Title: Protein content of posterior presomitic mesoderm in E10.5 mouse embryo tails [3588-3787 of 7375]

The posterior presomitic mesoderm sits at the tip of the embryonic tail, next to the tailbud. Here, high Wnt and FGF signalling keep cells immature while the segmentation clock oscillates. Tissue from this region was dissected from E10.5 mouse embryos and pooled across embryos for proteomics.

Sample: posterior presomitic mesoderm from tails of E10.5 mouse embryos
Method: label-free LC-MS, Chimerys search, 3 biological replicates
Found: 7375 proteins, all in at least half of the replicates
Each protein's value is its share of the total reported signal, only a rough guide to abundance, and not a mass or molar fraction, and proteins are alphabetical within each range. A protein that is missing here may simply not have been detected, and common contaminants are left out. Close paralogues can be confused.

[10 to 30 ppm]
Symbol,Name
0610010K14Rik,RIKEN cDNA 0610010K14 gene
A1E5T5,Tctex-1
A2m,Alpha-2-macroglobulin-P
Agap1,"Arf-GAP with GTPase, ANK repeat and PH domain-containing protein 1"
Aldoc,Fructose-bisphosphate aldolase C
Ank1,Ankyrin-1
Ankrd50,Ankyrin repeat domain 50
Ankrd52,Serine/threonine-protein phosphatase 6 regulatory ankyrin repeat subunit C
Arhgef12,Rho guanine nucleotide exchange factor 12
Armc1,Armadillo repeat-containing protein 1
Armt1,Damage-control phosphatase ARMT1
Arpc5,Actin-related protein 2/3 complex subunit 5
Asah1,Putative uncharacterized protein
Ascc1,Activating signal cointegrator 1 complex subunit 1
Ascc2,Activating signal cointegrator 1 complex subunit 2
Atp1a2,Sodium/potassium-transporting ATPase subunit alpha
Atp6v1d,V-type proton ATPase subunit D
Atp6v1f,V-type proton ATPase subunit F
Aurka,"Aurora kinase A, isoform CRA_b"
Babam1,BRISC and BRCA1-A complex member 1
Brat1,BRCA1-associated ATM activator 1
Bri3bp,BRI3-binding protein
Brox,BRO1 domain-containing protein BROX
Ca13,Carbonic anhydrase 13
Calcoco1,Calcium-binding and coiled-coil domain-containing protein 1
Cdc20,Cell division cycle protein 20 homolog
Cdc26,Anaphase-promoting complex subunit CDC26
Cdh11,Cadherin-11
Cdk5,"Cyclin-dependent kinase 5, isoform CRA_c"
Cdk5rap2,CDK5 regulatory subunit associated protein 2
Cecr2,Chromatin remodeling regulator CECR2
Cenph,Centromere protein H
Cetn3,Centrin-3
Chchd4,Mitochondrial intermembrane space import and assembly protein 40
Chmp6,Charged multivesicular body protein 6
Clspn,Claspin
Cnnm3,Metal transporter CNNM3
Commd2,COMM domain-containing protein 2
Cracd,Capping protein-inhibiting regulator of actin dynamics
Cxxc1,"CXXC finger 1 (PHD domain), isoform CRA_f"
Diablo,Diablo IAP-binding mitochondrial protein
Dlg3,"Discs, large homolog 3 (Drosophila), isoform CRA_c"
Dnajc24,DnaJ homolog subfamily C member 24
Dtd2,D-aminoacyl-tRNA deacylase 2
Dynll2,"Dynein light chain 2, cytoplasmic"
Echdc1,Ethylmalonyl-CoA decarboxylase
Ect2,Protein ECT2
Eea1,Early endosome antigen 1
Eif2d,Eukaryotic translation initiation factor 2D
Eif4e2,Eukaryotic translation initiation factor 4E type 2
Eif4enif1,Eukaryotic translation initiation factor 4E transporter
Eipr1,EARP and GARP complex-interacting protein 1
Emc3,ER membrane protein complex subunit 3
Endod1,MKIAA0830 protein
Ergic3,Endoplasmic reticulum-Golgi intermediate compartment protein 3
Exoc1,Exocyst complex component 1
Exoc8,Exocyst complex component 8
Exog,"Nuclease EXOG, mitochondrial"
Fblim1,Filamin-binding LIM protein 1
Fbxl18,F-box and leucine-rich repeat protein 18
Flot2,Flotillin-2
Fmnl2,Formin-like protein 2
Gc,Vitamin D-binding protein
Gcsh,"Glycine cleavage system H protein, mitochondrial"
Glipr2,Golgi-associated plant pathogenesis-related protein 1
Gm49948,Immunoglobulin superfamily member 5
Gnpnat1,Glucosamine 6-phosphate N-acetyltransferase
Gpn1,GPN-loop GTPase 1
Gys1,"Glycogen [starch] synthase, muscle"
Haus1,HAUS augmin-like complex subunit 1
Haus4,HAUS augmin-like complex subunit 4
Hdhd2,Haloacid dehalogenase-like hydrolase domain-containing protein 2
Hebp1,Heme binding protein 1
Herc2,E3 ubiquitin-protein ligase HERC2
Hint2,Histidine triad nucleotide binding protein 2
Hspa12b,Heat shock 70 kDa protein 12B
Igsf3,Immunoglobulin superfamily member 3
Ints14,Integrator complex subunit 14
Irs2,Insulin receptor substrate 2
Jmy,Junction-mediating and -regulatory protein
Kctd10,BTB/POZ domain-containing adapter for CUL3-mediated RhoA degradation protein 3
Kif13b,Kinesin family member 13B
Kin,DNA/RNA-binding protein KIN17
Klhl11,Kelch-like 11 (Drosophila)
Kmt2d,Histone-lysine N-methyltransferase
Lrp4,Low-density lipoprotein receptor-related protein 4
Lrrc41,Leucine-rich repeat-containing protein 41
Map1lc3b,Microtubule-associated protein 1 light chain 3 beta
Maz,Myc-associated zinc finger protein
Mcts2,Malignant T-cell-amplified sequence 2
Med15,Mediator of RNA polymerase II transcription subunit 15
Mrpl58,Large ribosomal subunit protein mL62
Mrps16,Small ribosomal subunit protein bS16m
Msh3,MutS homolog 3 (E. coli)
Mt1,Metallothionein-1
Mta3,Metastasis-associated protein MTA3
Mtcl2,Microtubule cross-linking factor 2
Mtmr9,Myotubularin-related protein 9
Myo18a,Unconventional myosin-XVIIIa
Ndrg2,Protein NDRG2
Ndufb7,NADH dehydrogenase [ubiquinone] 1 beta subcomplex subunit 7
Ndufb8,"NADH dehydrogenase [ubiquinone] 1 beta subcomplex subunit 8, mitochondrial"
Necap1,MFLJ00061 protein
Nectin2,Nectin-2
Nf1,Neurofibromin
Nnt,"NAD(P) transhydrogenase, mitochondrial"
Noc4l,Nucleolar complex protein 4 homolog
Nom1,Nucleolar MIF4G domain-containing protein 1
Notch1,Neurogenic locus notch homolog protein 1
Nptn,Neuroplastin
Nuf2,Kinetochore protein Nuf2
Nupl2,Nucleoporin-like protein 2
Nusap1,Nucleolar and spindle-associated protein 1
Orc1,Putative uncharacterized protein
Ovca2,Esterase OVCA2
Pam16,Mitochondrial import inner membrane translocase subunit TIM16
Pank2,"Pantothenate kinase 2, mitochondrial"
Pbx1,Pre-B-cell leukemia transcription factor 1
Pcyt2,Ethanolamine-phosphate cytidylyltransferase
Pdk1,Pdk1 protein
Pef1,Peflin
Phrf1,PHD and RING finger domain-containing protein 1
Pias4,Putative uncharacterized protein
Pms1,Postmeiotic segregation increased 1 (S. cerevisiae)
Pnpla8,Calcium-independent phospholipase A2-gamma
Polb,DNA polymerase beta
Pole2,DNA polymerase epsilon subunit 2
Polr3f,Putative uncharacterized protein
Ppp3ca,Protein phosphatase 3 catalytic subunit alpha
Prepl,Prolyl endopeptidase-like
Prkacb,cAMP-dependent protein kinase catalytic subunit beta
Prorsd1,Prolyl-tRNA synthetase associated domain-containing protein 1
Pwwp3a,PWWP domain-containing DNA repair factor 3A
Rabggtb,Geranylgeranyl transferase type-2 subunit beta
Raf1,RAF proto-oncogene serine/threonine-protein kinase
Rai1,Retinoic acid induced 1
Rbm12b2,RNA-binding protein 12B-B
Rbm34,RNA-binding protein 34
Rfx1,MHC class II regulatory factor RFX1
Rhpn2,Rhophilin-2
Rnf7,RING-box protein 2
Rpusd2,Pseudouridylate synthase RPUSD2
Sap30,Histone deacetylase complex subunit SAP30
Sapcd2,Suppressor APC domain-containing protein 2
Scamp1,Secretory carrier-associated membrane protein
Sdf2l1,Stromal cell-derived factor 2-like protein 1
Setd7,Histone-lysine N-methyltransferase SETD7
Sh3bp4,SH3 domain-binding protein 4
Shoc2,Leucine-rich repeat protein SHOC-2
Slc1a4,Amino acid transporter
Slc39a10,Zinc transporter ZIP10
Slc4a7,Anion exchange protein
Snupn,Snurportin-1
Spacdr,Putative uncharacterized protein
Sparcl1,SPARC-like protein 1
Sptlc2,Serine palmitoyltransferase 2
Srbd1,S1 RNA-binding domain-containing protein 1
Srpk2,SRSF protein kinase 2
Stxbp4,Syntaxin-binding protein 4
Suds3,Sin3 histone deacetylase corepressor complex component SDS3
Synj1,Synaptojanin-1
Synj2bp,Synaptojanin-2-binding protein
Sypl,MARVEL domain-containing protein
Taf10,Transcription initiation factor TFIID subunit 10
Taf2,"TAF2 RNA polymerase II, TATA box binding protein (TBP)-associated factor"
Taf5,Transcription initiation factor TFIID subunit 5
Tbc1d5,Putative uncharacterized protein
Tbce,Tubulin-specific chaperone E
Tbk1,TANK-binding kinase 1
Tead1,Putative uncharacterized protein
Tmem132a,Transmembrane protein 132A
Tmem209,Transmembrane protein 209
Tmem41b,Transmembrane protein 41B
Tpp1,Tripeptidyl-peptidase 1
Trappc11,Trafficking protein particle complex subunit 11
Trim25,Putative uncharacterized protein
Trim71,E3 ubiquitin-protein ligase TRIM71
Trim9,E3 ubiquitin-protein ligase TRIM9
Tsen15,tRNA-splicing endonuclease subunit SEN15
Tspan6,Tetraspanin-6
Ttc3,E3 ubiquitin-protein ligase TTC3
Twsg1,Twisted gastrulation protein homolog 1
Txnl4a,Thioredoxin-like protein 4A
Ung,Uracil-DNA glycosylase
Uqcc1,Ubiquinol-cytochrome c reductase complex assembly factor 1
Usp3,Ubiquitin carboxyl-terminal hydrolase 3
Vps11,Vacuolar protein sorting-associated protein 11 homolog
Vps35l,RIKEN cDNA 9030624J02 gene
Vps52,Vacuolar protein sorting 52
Washc1,WASH complex subunit 1
Washc4,WASH complex subunit 4
Wdfy3,WD repeat and FYVE domain-containing protein 3
Wdr55,WD repeat-containing protein 55
Wdr62,WD repeat-containing protein 62
Wee1,Wee1-like protein kinase
Zfp706,Zinc finger protein 706
Zfpl1,Zinc finger protein-like 1
Znf385a,Zinc finger protein 385A
Znf830,Zinc finger protein 830
Zswim8,Zinc finger SWIM domain-containing protein 8